**Calcium-binding mitochondrial carrier protein SCaMC-1 (I79_021374), Cricetulus griseus**

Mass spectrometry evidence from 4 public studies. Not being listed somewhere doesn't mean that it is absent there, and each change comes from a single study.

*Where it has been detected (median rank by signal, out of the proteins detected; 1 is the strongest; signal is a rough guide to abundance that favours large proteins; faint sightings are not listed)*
- CHO-K1GS cells  rank 570 of 4700 (1 study)
- CHO-K1 cells  rank 880 of 5000 (2 studies, 850 to 920)
- V79 cells  rank 1100 of 2200 (1 study)

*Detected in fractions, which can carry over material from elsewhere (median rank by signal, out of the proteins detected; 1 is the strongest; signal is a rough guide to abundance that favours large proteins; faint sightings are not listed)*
- CHO cells, subcellular fractions pooled  rank 510 of 4600 (1 study)